**TG 18:2_32:1**

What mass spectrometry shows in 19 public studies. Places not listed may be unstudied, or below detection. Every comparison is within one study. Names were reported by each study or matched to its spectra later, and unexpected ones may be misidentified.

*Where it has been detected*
- blood plasma (Homo sapiens); 4 studies
- liver (Mus musculus); 2 studies
- blood serum (Bos taurus); 1 study
- blood serum (Homo sapiens); 1 study
- adipose stem cells (Homo sapiens); 1 study
- umbilical cord blood plasma (Homo sapiens); 1 study
- MCF-7 cells (Homo sapiens); 1 study
- T-47D cells (Homo sapiens); 1 study
- feces (Homo sapiens); 1 study
- A549 cells (Homo sapiens); 1 study
- T3M4 cells (Homo sapiens); 1 study
- bone marrow-derived macrophages (Mus musculus); 1 study
- liver tumor (Mus musculus); 1 study
- blood plasma (Mus musculus); 1 study
- white adipose tissue (Myotis lucifugus); 1 study
- liver (Rattus norvegicus); 1 study

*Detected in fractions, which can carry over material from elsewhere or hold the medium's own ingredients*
- SH-SY5Y cells, endolysosomes (Homo sapiens); 1 study

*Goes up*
- plasma of mice bearing WM3000 human melanoma xenografts; long-chain triglyceride ketogenic diet vs control diet: 3x (n=12)
- plasma of mice bearing WM3000 human melanoma xenografts; LCT-MCT ketogenic diet vs control diet: 2.7x (n=12)
- plasma of mice bearing WM47 human melanoma xenografts; long-chain triglyceride ketogenic diet vs control diet: 2.5x (n=7)
- bone marrow-derived macrophages from male C57BL/6J mice; TLR2 ligand (48 h) vs no ligand, both preloaded with acetylated LDL: 2.1x (n=4)
- bone marrow-derived macrophages from male C57BL/6J mice; TLR3 ligand (48 h) vs no ligand, both preloaded with acetylated LDL: 5.8x (n=4)
- bone marrow-derived macrophages from male C57BL/6J mice; TLR4 ligand (48 h) vs no ligand, both preloaded with acetylated LDL: 19x (n=4)
- bone marrow-derived macrophages from male C57BL/6J mice; TLR7 ligand (48 h) vs no ligand, both preloaded with acetylated LDL: 13x (n=4)
- bone marrow-derived macrophages from male C57BL/6J mice; TLR9 ligand (48 h) vs no ligand, both preloaded with acetylated LDL: 3.2x (n=4)
- bone marrow-derived macrophages differentiated in culture from C57BL/6J mice; TLR2 ligand (24 h) vs untreated: 1.5x (n=4)
- bone marrow-derived macrophages differentiated in culture from C57BL/6J mice; TLR3 ligand (24 h) vs untreated: 1.9x (n=4)
- bone marrow-derived macrophages differentiated in culture from C57BL/6J mice; TLR7 ligand (24 h) vs untreated: 1.6x (n=4)
- bone marrow-derived macrophages differentiated in culture from C57BL/6J mice; TLR9 ligand (24 h) vs untreated: 1.6x (n=4); this study has 5 more such comparisons
- bone marrow-derived macrophages from C57BL/6J mice; TLR4 ligand (48 h) vs untreated, in MyD88 knockout: 2.3x (n=4)
- bone marrow-derived macrophages from C57BL/6J mice, wild-type; interferon-gamma vs untreated: 2.3x (n=4)
- bone marrow-derived macrophages from C57BL/6J mice, wild-type; TLR3 ligand vs untreated: 6.8x (n=4)
- bone marrow-derived macrophages from C57BL/6J mice, wild-type; TLR4 ligand vs untreated: 3.8x (n=4)
- bone marrow-derived macrophages from C57BL/6J mice, wild-type; TLR4 ligand plus interferon-gamma vs untreated: 17x (n=4); this study has 3 more such comparisons
- liver of adult male C57BL/6N mice; high fat diet vs control diet, both PBS injected: 3.6x (n=4)
- human MCF-7 breast cancer cells; giredestrant (2 days) vs DMSO: 1.5x (n=4)
- human MCF-7 breast cancer cells; giredestrant (7 days) vs DMSO: 1.9x (n=4)
- human MCF-7 breast cancer cells; giredestrant (1 nM, 7 days) vs DMSO: 1.9x (n=4)
- human MCF-7 breast cancer cells; giredestrant plus palbociclib (7 days) vs DMSO: 3.5x (n=4)